== Dnajb12 DnaJ heat shock protein family (Hsp40) member B12, Cricetulus griseus ==

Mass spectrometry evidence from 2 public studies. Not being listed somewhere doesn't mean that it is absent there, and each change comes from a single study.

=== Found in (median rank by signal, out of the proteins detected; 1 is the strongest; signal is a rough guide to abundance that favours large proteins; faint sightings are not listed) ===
  CHO-K1GS cells — rank 1600 of 4700 (1 study)
  CHO-K1 cells — rank 2400 of 5000 (2 studies, 2300 to 2500)

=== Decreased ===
  stationary phase (168 h) vs exponential growth phase (96 h), in non-antibody-producing CHO-K1GS cells grown in shake-flask culture: 1.6x (n=4)